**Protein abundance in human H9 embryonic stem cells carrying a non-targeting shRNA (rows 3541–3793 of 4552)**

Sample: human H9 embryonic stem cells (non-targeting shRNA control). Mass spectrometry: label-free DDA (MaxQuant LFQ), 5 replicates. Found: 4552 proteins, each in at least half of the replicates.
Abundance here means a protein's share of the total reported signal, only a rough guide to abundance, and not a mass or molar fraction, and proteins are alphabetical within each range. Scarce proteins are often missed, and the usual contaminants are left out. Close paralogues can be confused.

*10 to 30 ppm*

| gene name | accession | protein |
| --- | --- | --- |
| AAK1 | Q2M2I8 | AP2-associated protein kinase 1 |
| ACSF3 | Q4G176 | Malonate--CoA ligase ACSF3, mitochondrial |
| AGPAT5 | Q9NUQ2 | 1-acyl-sn-glycerol-3-phosphate acyltransferase epsilon |
| AKAP13 | Q12802 | A-kinase anchor protein 13 |
| APOBEC3C | Q9NRW3 | DNA dC->dU-editing enzyme APOBEC-3C |
| APOO | Q9BUR5 | MICOS complex subunit MIC26 |
| ARL6IP4 | Q66PJ3 | ADP-ribosylation factor-like protein 6-interacting protein 4 |
| ATP1A2 | P50993 | Sodium/potassium-transporting ATPase subunit alpha-2 |
| B4DPC0 | B4DPC0 | cDNA FLJ52713, moderately similar to Mus musculus leucine rich repeat (in FLII) interacting protein 1 (Lrrfip1), mRNA |
| CAMK2G | Q13555 | Calcium/calmodulin-dependent protein kinase type II subunit gamma |
| CASC3 | O15234 | Protein CASC3 |
| CDC26 | Q8NHZ8 | Anaphase-promoting complex subunit CDC26 |
| CDCA8 | Q53HL2 | Borealin |
| CDK12 | Q9NYV4 | Cyclin-dependent kinase 12 |
| CDK5 | Q00535 | Cyclin-dependent kinase 5 |
| CENPK | Q9BS16 | Centromere protein K |
| CHCHD6 | Q9BRQ6 | MICOS complex subunit MIC25 |
| CHP1 | Q99653 | Calcineurin B homologous protein 1 |
| CHURC1-FNTB | B4DL54 | Protein farnesyltransferase subunit beta |
| CMIP | Q8IY22 | C-Maf-inducing protein |
| CNOT11 | Q9UKZ1 | CCR4-NOT transcription complex subunit 11 |
| COG1 | Q8WTW3 | Conserved oligomeric Golgi complex subunit 1 |
| COG3 | Q96JB2 | Conserved oligomeric Golgi complex subunit 3 |
| COG6 | Q9Y2V7 | Conserved oligomeric Golgi complex subunit 6 |
| COG8 | Q96MW5 | Conserved oligomeric Golgi complex subunit 8 |
| CPXM1 | Q96SM3 | Probable carboxypeptidase X1 |
| CRELD2 | Q6UXH1 | Protein disulfide isomerase CRELD2 |
| CRLF3 | Q8IUI8 | Cytokine receptor-like factor 3 |
| CRYZL1 | O95825 | Quinone oxidoreductase-like protein 1 |
| CTDSPL2 | Q05D32 | CTD small phosphatase-like protein 2 |
| CTSA | P10619 | Lysosomal protective protein |
| DCP1B | Q8IZD4 | mRNA-decapping enzyme 1B |
| DCTN5 | Q9BTE1 | Dynactin subunit 5 |
| DHRS11 | Q6UWP2 | Dehydrogenase/reductase SDR family member 11 |
| DVL2 | O14641 | Segment polarity protein dishevelled homolog DVL-2 |
| EPS15 | P42566 | Epidermal growth factor receptor substrate 15 |
| ERCC2 | P18074 | General transcription and DNA repair factor IIH helicase subunit XPD |
| FASTKD5 | Q7L8L6 | FAST kinase domain-containing protein 5, mitochondrial |
| GATB | O75879 | Glutamyl-tRNA(Gln) amidotransferase subunit B, mitochondrial |
| GEMIN2 | O14893 | Gem-associated protein 2 |
| GLUL | P15104 | Glutamine synthetase |
| GRINL1A | L0R6H6 | Alternative protein GRINL1A |
| HSDL1 | Q3SXM5 | Inactive hydroxysteroid dehydrogenase-like protein 1 |
| IKBKB | O14920 | Inhibitor of nuclear factor kappa-B kinase subunit beta |
| IMPACT | Q9P2X3 | Protein IMPACT |
| ING5 | Q8WYH8 | Inhibitor of growth protein 5 |
| KIN | O60870 | DNA/RNA-binding protein KIN17 |
| KRAS | P01116 | GTPase KRas |
| LAMTOR4 | Q0VGL1 | Ragulator complex protein LAMTOR4 |
| LANCL2 | Q9NS86 | LanC-like protein 2 |
| LDAH | Q9H6V9 | Lipid droplet-associated hydrolase |
| LMAN2 | Q12907 | Vesicular integral-membrane protein VIP36 |
| LYRM7 | Q5U5X0 | Complex III assembly factor LYRM7 |
| MACROD1 | Q9BQ69 | ADP-ribose glycohydrolase MACROD1 |
| METTL5 | Q9NRN9 | rRNA N(6)-adenosine-methyltransferase METTL5 |
| MFN1 | Q8IWA4 | Mitofusin-1 |
| MPDU1 | B4DLH7 | Mannose-P-dolichol utilization defect 1 protein |
| MPP2 | Q14168 | MAGUK p55 subfamily member 2 |
| MRM3 | Q9HC36 | rRNA methyltransferase 3, mitochondrial |
| MRPL35 | Q9NZE8 | Large ribosomal subunit protein bL35m |
| MRPL52 | Q86TS9 | Large ribosomal subunit protein mL52 |
| MTMR14 | Q8NCE2 | Phosphatidylinositol-3,5-bisphosphate 3-phosphatase MTMR14 |
| MTMR2 | Q13614 | Phosphatidylinositol-3,5-bisphosphate 3-phosphatase MTMR2 |
| MTX1 | Q13505 | Metaxin-1 |
| MYO9B | Q13459 | Unconventional myosin-IXb |
| N4BP3 | O15049 | NEDD4-binding protein 3 |
| NAV1 | Q8NEY1 | Neuron navigator 1 |
| NDUFB6 | O95139 | NADH dehydrogenase [ubiquinone] 1 beta subcomplex subunit 6 |
| NEDD1 | Q8NHV4 | Protein NEDD1 |
| NEMF | O60524 | Ribosome quality control complex subunit NEMF |
| NOC3L | Q8WTT2 | Nucleolar complex protein 3 homolog |
| NT5C | Q8TCD5 | 5'(3')-deoxyribonucleotidase, cytosolic type |
| NTHL1 | P78549 | Endonuclease III-like protein 1 |
| NUDT4/NUDT4B | Q9NZJ9 | Diphosphoinositol polyphosphate phosphohydrolase 2 |
| OSBPL11 | Q9BXB4 | Oxysterol-binding protein-related protein 11 |
| PANK1 | Q8TE04 | Pantothenate kinase 1 |
| PASK | Q96RG2 | PAS domain-containing serine/threonine-protein kinase |
| PCF11 | O94913 | Pre-mRNA cleavage complex 2 protein Pcf11 |
| PDCL | Q13371 | Phosducin-like protein |
| PDIA5 | Q14554 | Protein disulfide-isomerase A5 |
| PDXP | Q96GD0 | Chronophin |
| PEX14 | O75381 | Peroxisomal membrane protein PEX14 |
| PHF3 | Q92576 | PHD finger protein 3 |
| PKN2 | Q16513 | Serine/threonine-protein kinase N2 |
| PMEL | P40967 | Melanocyte protein PMEL |
| PNISR | Q8TF01 | Arginine/serine-rich protein PNISR |
| POLR2L | P62875 | DNA-directed RNA polymerases I, II, and III subunit RPABC5 |
| PRC1 | O43663 | Protein regulator of cytokinesis 1 |
| PRKACB | P22694 | cAMP-dependent protein kinase catalytic subunit beta |
| PRORP | O15091 | Mitochondrial ribonuclease P catalytic subunit |
| PRXL2B | Q8TBF2 | Prostamide/prostaglandin F synthase |
| PSMG3 | Q9BT73 | Proteasome assembly chaperone 3 |
| RAB11FIP1 | Q6WKZ4 | Rab11 family-interacting protein 1 |
| RAB3D/RAB3A | O95716 | Ras-related protein Rab-3D |
| RBIS | Q8N0T1 | Ribosomal biogenesis factor |
| RBM7 | Q9Y580 | RNA-binding protein 7 |
| RIMOC1 | A6NDU8 | RAB7A-interacting MON1-CCZ1 complex subunit 1 |
| RMDN1 | Q96DB5 | Regulator of microtubule dynamics protein 1 |
| ROMO1 | P60602 | Reactive oxygen species modulator 1 |
| RTN3 | O95197 | Reticulon-3 |
| SEPHS2 | Q99611 | Selenide, water dikinase 2 |
| SIRT5 | Q9NXA8 | NAD-dependent protein deacylase sirtuin-5, mitochondrial |
| SMC1B | Q8NDV3 | Structural maintenance of chromosomes protein 1B |
| SMIM20 | Q8N5G0 | Small integral membrane protein 20 |
| SPDL1 | Q96EA4 | Protein Spindly |
| SRA1 | Q9HD15 | Steroid receptor RNA activator 1 |
| SRPRA | P08240 | Signal recognition particle receptor subunit alpha |
| STEEP1 | Q9H5V9 | STING ER exit protein |
| SUPV3L1 | Q8IYB8 | ATP-dependent RNA helicase SUPV3L1, mitochondrial |
| SYF2 | O95926 | Pre-mRNA-splicing factor SYF2 |
| TAX1BP3 | O14907 | Tax1-binding protein 3 |
| TDP1 | Q9NUW8 | Tyrosyl-DNA phosphodiesterase 1 |
| TENM3 | Q9P273 | Teneurin-3 |
| TGS1 | Q96RS0 | Trimethylguanosine synthase |
| TMX2 | Q9Y320 | Thioredoxin-related transmembrane protein 2 |
| TOX4 | O94842 | TOX high mobility group box family member 4 |
| TPM4 | K7EQW8 |  |
| TRIM26 | Q12899 | Tripartite motif-containing protein 26 |
| TSG101 | Q99816 | Tumor susceptibility gene 101 protein |
| UAP1 | Q16222 | UDP-N-acetylhexosamine pyrophosphorylase |
| UBE2A | P49459 | Ubiquitin-conjugating enzyme E2 A |
| UBE2Q1 | Q7Z7E8 | Ubiquitin-conjugating enzyme E2 Q1 |
| UBE2T | Q9NPD8 | Ubiquitin-conjugating enzyme E2 T |
| UBR2 | Q8IWV8 | E3 ubiquitin-protein ligase UBR2 |
| USP22/USP27X | Q9UPT9 | Ubiquitin carboxyl-terminal hydrolase 22 |
| USP44 | Q9H0E7 | Ubiquitin carboxyl-terminal hydrolase 44 |
| VCPIP1 | Q96JH7 | Deubiquitinating protein VCPIP1 |
| VPS51 | Q9UID3 | Vacuolar protein sorting-associated protein 51 homolog |
| WRAP53 | Q9BUR4 | Telomerase Cajal body protein 1 |
| XIAP | P98170 | E3 ubiquitin-protein ligase XIAP |
| YEATS4 | O95619 | YEATS domain-containing protein 4 |
| ZC3H7A | Q8IWR0 | Zinc finger CCCH domain-containing protein 7A |
| ZFAND1 | Q8TCF1 | AN1-type zinc finger protein 1 |
| ZMAT2 | Q96NC0 | Zinc finger matrin-type protein 2 |
| ZNF106 | Q9H2Y7 | Zinc finger protein 106 |
| ZNF121 | P58317 | Zinc finger protein 121 |
| ZNF706 | Q9Y5V0 | Zinc finger protein 706 |

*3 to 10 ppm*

| gene | accession | name |
| --- | --- | --- |
| ABT1 | Q9ULW3 | Activator of basal transcription 1 |
| ACOX1 | Q15067 | Peroxisomal acyl-coenzyme A oxidase 1 |
| ANAPC4 | Q9UJX5 | Anaphase-promoting complex subunit 4 |
| ANAPC5 | Q9UJX4 | Anaphase-promoting complex subunit 5 |
| APLP2 | Q06481 | Amyloid beta precursor like protein 2 |
| ARHGAP4 | P98171 | Rho GTPase-activating protein 4 |
| ARK2N | Q96B23 | Protein ARK2N |
| AVL9 | Q8NBF6 | Late secretory pathway protein AVL9 homolog |
| B2M | P61769 | Beta-2-microglobulin |
| BLM | P54132 | RecQ-like DNA helicase BLM |
| BLOC1S2 | Q6QNY1 | Biogenesis of lysosome-related organelles complex 1 subunit 2 |
| C11orf54 | Q9H0W9 | Ester hydrolase C11orf54 |
| C1orf198 | Q9H425 | Uncharacterized protein C1orf198 |
| C8orf82 | Q6P1X6 | UPF0598 protein C8orf82 |
| CACNA2D1 | P54289 | Voltage-dependent calcium channel subunit alpha-2/delta-1 |
| CDC27 | P30260 | Cell division cycle protein 27 homolog |
| COG2 | Q14746 | Conserved oligomeric Golgi complex subunit 2 |
| COG7 | P83436 | Conserved oligomeric Golgi complex subunit 7 |
| COQ8B | Q96D53 | Atypical kinase COQ8B, mitochondrial |
| CUSTOS | Q96C57 | Protein CUSTOS |
| DDR1 | Q08345 | Epithelial discoidin domain-containing receptor 1 |
| DNA2 | P51530 | DNA replication ATP-dependent helicase/nuclease DNA2 |
| DNAJB5 | O75953 | DnaJ homolog subfamily B member 5 |
| DST | Q03001 | Dystonin |
| DUS2 | Q9NX74 | tRNA-dihydrouridine(20) synthase [NAD(P)+]-like |
| EPS8L2 | Q9H6S3 | Epidermal growth factor receptor kinase substrate 8-like protein 2 |
| EZH2 | Q15910 | Histone-lysine N-methyltransferase EZH2 |
| FAHD1 | Q6P587 | Oxaloacetate tautomerase FAHD1, mitochondrial |
| FECH | P22830 | Ferrochelatase, mitochondrial |
| FNBP4 | Q8N3X1 | Formin-binding protein 4 |
| FOXO1/FOXO6 | Q12778 | Forkhead box protein O1 |
| GAMT | Q14353 | Guanidinoacetate N-methyltransferase |
| GNB1L | Q9BYB4 | Guanine nucleotide-binding protein subunit beta-like protein 1 |
| GOSR2 | O14653 | Golgi SNAP receptor complex member 2 |
| GSE1 | Q14687 | Genetic suppressor element 1 |
| GSTCD | Q8NEC7 | Glutathione S-transferase C-terminal domain-containing protein |
| GSTK1 | Q9Y2Q3 | Glutathione S-transferase kappa 1 |
| GSTM4 | Q03013 | Glutathione S-transferase Mu 4 |
| GTPBP10 | A4D1E9 | GTP-binding protein 10 |
| HAPLN3 | Q96S86 | Hyaluronan and proteoglycan link protein 3 |
| HAUS7 | Q99871 | HAUS augmin-like complex subunit 7 |
| HDAC3 | O15379 | Histone deacetylase 3 |
| HIRIP3 | Q9BW71 | HIRA-interacting protein 3 |
| HMGCL | P35914 | Hydroxymethylglutaryl-CoA lyase, mitochondrial |
| HS1BP3 | Q53T59 | HCLS1-binding protein 3 |
| INTS9 | Q9NV88 | Integrator complex subunit 9 |
| ITM2C | Q9NQX7 | Integral membrane protein 2C |
| LGALSL | Q3ZCW2 | Galectin-related protein |
| MAP2 | P11137 | Microtubule-associated protein 2 |
| MARK2 | Q7KZI7 | Serine/threonine-protein kinase MARK2 |
| MASTL | Q96GX5 | Serine/threonine-protein kinase greatwall |
| MEMO1 | Q9Y316 | Protein MEMO1 |
| MID1 | O15344 | E3 ubiquitin-protein ligase Midline-1 |
| MMGT1 | Q8N4V1 | ER membrane protein complex subunit 5 |
| MNT | Q99583 | Max-binding protein MNT |
| MPRIP | Q6WCQ1 | Myosin phosphatase Rho-interacting protein |
| MRPS12 | O15235 | Small ribosomal subunit protein uS12m |
| MRPS17 | Q9Y2R5 | Small ribosomal subunit protein uS17m |
| MTARC1 | Q5VT66 | Mitochondrial amidoxime-reducing component 1 |
| NCOR1 | O75376 | Nuclear receptor corepressor 1 |
| NDUFAF7 | Q7L592 | Protein arginine methyltransferase NDUFAF7, mitochondrial |
| NDUFS5 | O43920 | NADH dehydrogenase [ubiquinone] iron-sulfur protein 5 |
| NECTIN1 | Q15223 | Nectin-1 |
| NEPRO | Q6NW34 | Nucleolus and neural progenitor protein |
| NGLY1 | Q96IV0 | Peptide-N(4)-(N-acetyl-beta-glucosaminyl)asparagine amidase |
| NOM1 | Q5C9Z4 | Nucleolar MIF4G domain-containing protein 1 |
| NR2C2AP | Q86WQ0 | Nuclear receptor 2C2-associated protein |
| NSRP1 | Q9H0G5 | Nuclear speckle splicing regulatory protein 1 |
| OSTF1 | Q92882 | Osteoclast-stimulating factor 1 |
| OTUD4 | Q01804 | OTU domain-containing protein 4 |
| OXR1 | Q8N573 | Oxidation resistance protein 1 |
| PDP1 | Q9P0J1 | [Pyruvate dehydrogenase [acetyl-transferring]]-phosphatase 1, mitochondrial |
| PDZD11 | Q5EBL8 | PDZ domain-containing protein 11 |
| PHLDB1 | Q86UU1 | Pleckstrin homology-like domain family B member 1 |
| PIAS4 | Q8N2W9 | E3 SUMO-protein ligase PIAS4 |
| POLR3C | Q9BUI4 | DNA-directed RNA polymerase III subunit RPC3 |
| PPFIBP1 | Q86W92 | Liprin-beta-1 |
| Q59GX9 | Q59GX9 | Large ribosomal subunit protein uL18 |
| RMND5A | Q9H871 | E3 ubiquitin-protein transferase RMND5A |
| RNASEH2B | Q5TBB1 | Ribonuclease H2 subunit B |
| RPS19BP1 | Q86WX3 | Active regulator of SIRT1 |
| RUFY3 | Q7L099 | Protein RUFY3 |
| SCAMP2 | O15127 | Secretory carrier-associated membrane protein 2 |
| SCML2 | Q9UQR0 | Sex comb on midleg-like protein 2 |
| SFT2D3 | Q587I9 | Vesicle transport protein SFT2C |
| SLAIN2 | Q9P270 | SLAIN motif-containing protein 2 |
| SNTB1 | Q13884 | Beta-1-syntrophin |
| SORT1 | Q99523 | Sortilin |
| SPC25 | Q9HBM1 | Kinetochore protein Spc25 |
| SRBD1 | Q8N5C6 | S1 RNA-binding domain-containing protein 1 |
| STXBP4 | Q6ZWJ1 | Syntaxin-binding protein 4 |
| TAF5 | Q15542 | Transcription initiation factor TFIID subunit 5 |
| TAF8 | Q7Z7C8 | Transcription initiation factor TFIID subunit 8 |
| TBK1 | Q9UHD2 | Serine/threonine-protein kinase TBK1 |
| TCF20 | Q9UGU0 | Transcription factor 20 |
| TDRKH | Q9Y2W6 | Tudor and KH domain-containing protein |
| TERF2IP | Q9NYB0 | Telomeric repeat-binding factor 2-interacting protein 1 |
| TLE3 | Q04726 | Transducin-like enhancer protein 3 |
| TNRC6B | Q9UPQ9 | Trinucleotide repeat-containing gene 6B protein |
| TOMM5 | Q8N4H5 | Mitochondrial import receptor subunit TOM5 homolog |
| TPBG | Q13641 | Trophoblast glycoprotein |
| TRAPPC12 | Q8WVT3 | Trafficking protein particle complex subunit 12 |
| TRIP11 | Q15643 | Thyroid receptor-interacting protein 11 |
| TTYH3 | Q9C0H2 | Protein tweety homolog 3 |
| TUT1 | Q9H6E5 | Speckle targeted PIP5K1A-regulated poly(A) polymerase |
| UIMC1 | Q96RL1 | BRCA1-A complex subunit RAP80 |
| UNC119 | Q13432 | Protein unc-119 homolog A |
| UQCC2 | Q9BRT2 | Ubiquinol-cytochrome c reductase complex assembly factor 2 |
| UTP25 | Q68CQ4 | U3 small nucleolar RNA-associated protein 25 homolog |
| VWA8 | A3KMH1 | von Willebrand factor A domain-containing protein 8 |
| WNK2 | Q9Y3S1 | Serine/threonine-protein kinase WNK2 |
| XRCC4 | Q13426 | DNA repair protein XRCC4 |
| ZC3H7B | Q9UGR2 | Zinc finger CCCH domain-containing protein 7B |
| ZFP36L1 | Q07352 | mRNA decay activator protein ZFP36L1 |
| ZGPAT | Q8N5A5 | Zinc finger CCCH-type with G patch domain-containing protein |
| ZIC5 | Q96T25 | Zinc finger protein ZIC 5 |